**Stromal cell-derived factor 2-like protein 1 (I79_009504), Cricetulus griseus**

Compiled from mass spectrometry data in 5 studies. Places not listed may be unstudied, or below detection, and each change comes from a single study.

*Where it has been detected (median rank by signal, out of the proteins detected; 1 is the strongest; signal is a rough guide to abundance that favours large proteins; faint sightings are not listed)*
CHO-K1 cells; rank 1000 of 4400 (3 studies, 940 to 2500)
CHO-K1GS cells; rank 1300 of 4700 (1 study)
CHO cells; rank 650 of 1100 (1 study)

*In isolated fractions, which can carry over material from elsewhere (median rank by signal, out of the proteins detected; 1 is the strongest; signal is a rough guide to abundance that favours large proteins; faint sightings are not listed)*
CHO cells, subcellular fractions pooled; rank 700 of 4600 (1 study)